SAUSA300_0417 (Uncharacterized lipoprotein SAUSA300_0417), Staphylococcus aureus

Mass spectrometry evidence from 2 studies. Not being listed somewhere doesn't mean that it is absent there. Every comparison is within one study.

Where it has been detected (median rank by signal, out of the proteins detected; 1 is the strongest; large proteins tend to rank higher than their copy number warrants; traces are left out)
- cultured cells [#1300 of 1900 (1 study)]

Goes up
- growth in milk vs growth on BHI — Staphylococcus aureus JE2 (MRSA) cultures grown on agar — 6.7-fold (n=5)
- growth in milk vs growth on bovine serum — Staphylococcus aureus JE2 (MRSA) cultures grown on agar — 5.9-fold (n=5)

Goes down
- 6 µM L15 (5 h) vs DMSO — Staphylococcus aureus USA300 Lac (JE2) cells — 1.5-fold (n=4)